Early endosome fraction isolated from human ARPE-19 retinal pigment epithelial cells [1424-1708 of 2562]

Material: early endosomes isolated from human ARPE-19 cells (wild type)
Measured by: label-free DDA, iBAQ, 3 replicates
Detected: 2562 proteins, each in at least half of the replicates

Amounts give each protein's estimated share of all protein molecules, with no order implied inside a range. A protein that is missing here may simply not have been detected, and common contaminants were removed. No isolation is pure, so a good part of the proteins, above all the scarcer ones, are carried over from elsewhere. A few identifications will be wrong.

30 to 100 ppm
BDH2: usual location: cytoplasm; ELMO2: usual location: cytoplasm and cytosol; FBXL2: usual location: membrane; GOLGA4: usual location: cytoplasm and Golgi; HMGCS1: usual location: cytoplasm; HNRNPD: usual location: nucleus and cytoplasm; IFNGR1: usual location: cell membrane; LAMTOR3: usual location: late endosome membrane; LAYN: usual location: membrane; NCR3LG1: usual location: cell membrane; OCIAD1: usual location: endosome; PEBP1: usual location: cytoplasm; PKD2: usual location: cell projection and cilium membrane; PSD3: usual location: cell membrane and cell projection; SARS1: usual location: cytoplasm and nucleus; SLC9A7: usual location: Golgi and recycling endosome membrane.
TPRN: usual location: cell projection and stereocilium; VKORC1L1: usual location: endoplasmic reticulum.

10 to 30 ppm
ACKR3: usual location: cell membrane and early endosome; ADPGK: usual location: secreted; AFG3L2: usual location: mitochondrion; AGA: usual location: lysosome; AHCY: usual location: cytoplasm and melanosome; AIFM2: usual location: lipid droplet and cell membrane; AIG1: usual location: cell membrane; ANO10: usual location: cell membrane; ANXA3; APOL2: usual location: cytoplasm; ARHGAP1: usual location: cytoplasm; ARL1: usual location: Golgi and membrane; ARSA: usual location: endoplasmic reticulum and lysosome; ATAD1: usual location: mitochondrion and peroxisome; ATP11B: usual location: recycling endosome membrane and early endosome; ATP1A3: usual location: cell membrane; ATP5F1C: usual location: mitochondrion; ATP5MK: usual location: mitochondrion; ATP7A: usual location: Golgi and cell membrane; ATP9A: usual location: early endosome membrane and recycling endosome membrane; ATP9B: usual location: Golgi; B4GALT3: usual location: Golgi; B4GALT7: usual location: Golgi; B9D2: usual location: cytoplasm and cytoskeleton; BMPR1A: usual location: cell membrane and cell surface; BORCS6: usual location: lysosome; C11orf98.
C6orf132; CAD: usual location: cytoplasm and nucleus; CADM2: usual location: cell membrane and synapse; CAMK2D: usual location: cell membrane and sarcolemma; CAP1: usual location: cell membrane; CAPRIN1: usual location: cytoplasm and cytoplasmic ribonucleoprotein granule; CCDC81: usual location: cytoplasm and cytoskeleton; CCNYL1: usual location: cell membrane; CD320: usual location: cell membrane; CD68: usual location: cell membrane and endosome membrane; CDC42BPA: usual location: cytoplasm and cell projection; CDC42BPB: usual location: cytoplasm and cell membrane; CHMP1A: usual location: cytoplasm and endosome membrane; CHMP2A: usual location: late endosome membrane and nucleus; CHPT1: usual location: Golgi; CLPTM1L: usual location: endoplasmic reticulum; CMTM8: usual location: membrane and cytoplasm; COLGALT1: usual location: endoplasmic reticulum; COMMD4: usual location: cytoplasm and nucleus; CRTAP: usual location: secreted and extracellular space; CSNK1A1: usual location: cytoplasm and cytoskeleton; CTNNAL1: usual location: cytoplasm and cytoskeleton; CTSL: usual location: lysosome and apical cell membrane; CTSZ: usual location: lysosome; CUL3: usual location: nucleus and Golgi; CYB561: usual location: cytoplasmic vesicle and secretory vesicle; CYCS: usual location: mitochondrion.
CYFIP1: usual location: cytoplasm and perinuclear region; DAAM2; DAGLB: usual location: cell membrane; DDX3X/DDX3Y: usual location: cell membrane and nucleus; DDX5: usual location: nucleus and nucleolus; DERL2: usual location: endoplasmic reticulum; DHRS1: usual location: endoplasmic reticulum; DHRS4/DHRS4L1: usual location: peroxisome and nucleus; DHRS7: usual location: endoplasmic reticulum; DIABLO: usual location: mitochondrion and cytoplasm; DNAJB14: usual location: endoplasmic reticulum and nucleus; DNASE2: usual location: lysosome; DOCK5: usual location: cytoplasm and cell membrane; DPM1: usual location: endoplasmic reticulum; DPP7: usual location: lysosome and cytoplasmic vesicle; DRAM2: usual location: lysosome and photoreceptor inner segment; DSC2: usual location: cell membrane and cell junction; DTNB: usual location: cytoplasm and postsynaptic density; EBAG9: usual location: Golgi; EEF1B2; EHD4: usual location: early endosome membrane and recycling endosome membrane; EHHADH: usual location: peroxisome; EIF2S1: usual location: cytoplasm and stress granule; EIF6: usual location: cytoplasm and nucleus; ELOVL5: usual location: endoplasmic reticulum and cell projection; ENTPD4: usual location: cytoplasmic vesicle and autophagosome membrane; EPB41L4A: usual location: cytoplasm and cytoskeleton.
EPN2: usual location: cytoplasm and cytoplasmic vesicle; EPS15L1: usual location: cell membrane and nucleus; ERMP1: usual location: endoplasmic reticulum; ETF1: usual location: cytoplasm; EVI2B: usual location: membrane; EXOC8: usual location: cytoplasm and perinuclear region; EXT2: usual location: Golgi and endoplasmic reticulum; FADS1: usual location: endoplasmic reticulum and mitochondrion; FAF2: usual location: cytoplasm and lipid droplet; FAM177A1; FARSA: usual location: cytoplasm; FZD6: usual location: membrane and cell membrane; GALNT4: usual location: Golgi; GDE1: usual location: cell membrane and cytoplasmic vesicle membrane; GDPD5: usual location: endomembrane system and cytoplasm; GGCX: usual location: endoplasmic reticulum; GLB1L2: usual location: secreted; GMFB; GNA12: usual location: cell membrane and lateral cell membrane; GPC6: usual location: cell membrane and secreted; GPR107: usual location: cell membrane and Golgi; GSR: usual location: mitochondrion and cytoplasm; GSTO1: usual location: cytoplasm and cytosol; GSTP1: usual location: cytoplasm and mitochondrion; GTF2I: usual location: cytoplasm and nucleus; GUSB: usual location: lysosome; GYPC/CNTNAP2: usual location: cell membrane.
H1-10: usual location: nucleus and chromosome; HADHB: usual location: mitochondrion and endoplasmic reticulum; HIBADH: usual location: mitochondrion; HK1: usual location: mitochondrion and cytoplasm; HKDC1: usual location: cytoplasm and mitochondrion; HMGCL: usual location: mitochondrion and peroxisome; HOMER3: usual location: cytoplasm and postsynaptic density; HSD17B11: usual location: endoplasmic reticulum and lipid droplet; HSPA9: usual location: mitochondrion and nucleus; HSPG2: usual location: secreted and extracellular space; HYCC1: usual location: cytoplasm and cytosol; IL6ST: usual location: cell membrane and secreted; ILF2: usual location: nucleus and nucleolus; INPP5A: usual location: cell membrane and cell projection; IRS2: usual location: cytoplasm and cytosol; ITGB8: usual location: cell membrane; ITPR3: usual location: endoplasmic reticulum and cytoplasmic vesicle; KCNMA1; KIDINS220: usual location: membrane and late endosome; KPNB1: usual location: cytoplasm and nucleus; KRIT1: usual location: cytoplasm and cytoskeleton; LAMB2: usual location: secreted and extracellular space; LANCL2: usual location: nucleus and cytoplasm; LBR: usual location: nucleus and endoplasmic reticulum; LIMCH1: usual location: cytoplasm and cytoskeleton; LMF2: usual location: endoplasmic reticulum; LPCAT1: usual location: endoplasmic reticulum and Golgi.
LRRC8D: usual location: cell membrane and endoplasmic reticulum; LRRN4CL: usual location: membrane; LTBR: usual location: membrane; MACF1; MBTPS2: usual location: membrane and cytoplasm; MCOLN1: usual location: late endosome membrane and lysosome; MDFIC: usual location: nucleus and nucleolus; MDH2: usual location: mitochondrion; MFSD10: usual location: nucleus and cell membrane; MFSD5: usual location: cell membrane; MFSD6: usual location: membrane; MGRN1: usual location: early endosome and cytoplasm; MIA2: usual location: endoplasmic reticulum; MOGS: usual location: endoplasmic reticulum; MYH14; NAPG: usual location: membrane and Golgi; NCS1: usual location: Golgi and postsynaptic density; NDFIP1: usual location: endosome membrane and Golgi; NEGR1: usual location: cell membrane; NENF: usual location: secreted and extracellular space; NEXN: usual location: cytoplasm and cytoskeleton; NPM1: usual location: nucleus and nucleolus; OGT: usual location: nucleus and cytoplasm; ORAI1: usual location: cell membrane and basolateral cell membrane; OSBP: usual location: cytoplasm and cytosol; PACSIN3: usual location: cytoplasm and cell membrane; PAFAH1B1: usual location: cytoplasm and cytoskeleton.
PALM: usual location: cell membrane and cell projection; PCDH7: usual location: cell membrane; PDAP1; PDCD1LG2: usual location: secreted and endomembrane system; PDCD6IP: usual location: cytoplasm and cytosol; PDZD11: usual location: secreted and cytoplasm; PECR: usual location: peroxisome; PFKL: usual location: cytoplasm; PFN1: usual location: cytoplasm and cytoskeleton; PGAP4: usual location: Golgi; PLCB3: usual location: cytoplasm and membrane; PLOD1: usual location: rough endoplasmic reticulum membrane; PNPLA6: usual location: endoplasmic reticulum; POFUT1: usual location: endoplasmic reticulum; POFUT2: usual location: endoplasmic reticulum and Golgi; PON2: usual location: membrane; PPFIA1: usual location: cytoplasm and cell cortex; PPFIBP1: usual location: cytoplasm and cell cortex; PPP1R12C: usual location: cytoplasm and cytoskeleton; PPP1R16A: usual location: cell membrane; PPP1R9A: usual location: cytoplasm and cytoskeleton; PPP2R1A: usual location: cytoplasm and nucleus; PRDX5: usual location: mitochondrion and cytoplasm; PREB: usual location: endoplasmic reticulum and nucleus; PRSS23: usual location: secreted; PSMA2: usual location: cytoplasm and nucleus; PSMA5: usual location: cytoplasm and nucleus.
PSMB1: usual location: cytoplasm and nucleus; PTBP1: usual location: nucleus; PTDSS2: usual location: endoplasmic reticulum; PTPN11: usual location: cytoplasm and nucleus; PXDN: usual location: secreted and extracellular space; RAB11FIP1: usual location: recycling endosome and cytoplasmic vesicle; RAB27A: usual location: membrane and melanosome; RAB33B: usual location: Golgi and preautophagosomal structure membrane; RABL3; RAD50: usual location: nucleus and chromosome; RGS20: usual location: membrane and nucleus; RMC1: usual location: lysosome and late endosome membrane; RNF11: usual location: early endosome and recycling endosome; RNF149: usual location: membrane; RPS12: usual location: cytoplasm and nucleus; RPS15: usual location: cytoplasm; RPS24: usual location: cytoplasm and nucleus; RUSF1: usual location: membrane; SBDS: usual location: cytoplasm and nucleus; SEC23B: usual location: cytoplasmic vesicle and copii-coated vesicle membrane; SEC24D: usual location: cytoplasmic vesicle and copii-coated vesicle membrane; SEC63: usual location: endoplasmic reticulum; SEL1L: usual location: endoplasmic reticulum; SEPTIN10: usual location: cytoplasm and cytoskeleton; SEPTIN8: usual location: cytoplasm and cytoskeleton; SGPL1: usual location: endoplasmic reticulum; SIGLEC9: usual location: membrane.
SLC1A5: usual location: cell membrane and melanosome; SLC27A4: usual location: endoplasmic reticulum; SLC35A3: usual location: Golgi; SLC39A11: usual location: cell membrane and nucleus; SLC41A2: usual location: cell membrane; SLC46A1: usual location: cell membrane and apical cell membrane; SLC4A4: usual location: basolateral cell membrane and cell membrane; SLC6A8: usual location: cell membrane and apical cell membrane; SNX30: usual location: early endosome membrane; SNX33: usual location: cytoplasm and cytosol; SNX4: usual location: early endosome membrane; SOD2: usual location: mitochondrion; SORL1: usual location: Golgi and endosome membrane; SPPL2A: usual location: late endosome membrane and lysosome; SPTLC2: usual location: endoplasmic reticulum; STIM2: usual location: endoplasmic reticulum; SUMF1: usual location: endoplasmic reticulum; SYNCRIP: usual location: cytoplasm and microsome; SYS1: usual location: Golgi; TALDO1: usual location: nucleus and cytoplasm; TBC1D24: usual location: cell membrane and cytoplasm; TENM4: usual location: cell membrane and cell projection; TEX264: usual location: endoplasmic reticulum and cytoplasmic vesicle; TMCO1: usual location: endoplasmic reticulum and Golgi; TMEM127: usual location: cell membrane and cytoplasm; TMEM151A: usual location: endoplasmic reticulum and cell projection; TMEM168: usual location: nucleus.
TMEM185B/TMEM185A: usual location: membrane; TMEM243: usual location: membrane; TNKS1BP1: usual location: nucleus and cytoplasm; TOR1A: usual location: endoplasmic reticulum and nucleus; TOR1B: usual location: endoplasmic reticulum and nucleus; TPM2: usual location: cytoplasm and cytoskeleton; TPM4: usual location: cytoplasm and cytoskeleton; TRAPPC9: usual location: Golgi and endoplasmic reticulum; TRIM4: usual location: cytoplasm; TXNDC12: usual location: endoplasmic reticulum; TXNRD1: usual location: cytoplasm and nucleus; UBL3: usual location: cell membrane; USE1: usual location: endoplasmic reticulum; USP46: usual location: cytoplasm; VMA12: usual location: cytoplasmic vesicle and copi-coated vesicle membrane; VPS13C: usual location: mitochondrion and lipid droplet; VPS26A: usual location: cytoplasm and endosome membrane; VPS28: usual location: cell membrane and late endosome membrane; VPS36: usual location: cytoplasm and endosome; WDR20: usual location: cytoplasm and nucleus; WWOX: usual location: cytoplasm and nucleus; XRCC5: usual location: nucleus and nucleolus; ZDHHC2: usual location: postsynaptic density and postsynaptic recycling endosome membrane; ZDHHC7: usual location: Golgi.